# MGAL_10B001456 Heat shock 70kDa protein 4 in Mytilus galloprovincialis

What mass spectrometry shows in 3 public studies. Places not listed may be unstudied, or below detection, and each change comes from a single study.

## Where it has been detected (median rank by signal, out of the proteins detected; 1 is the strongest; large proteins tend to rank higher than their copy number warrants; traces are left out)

• gill	rank 140 of 3600 (1 study)
• oocytes	rank 330 of 2700 (1 study)
• hemocytes	rank 290 of 1100 (1 study)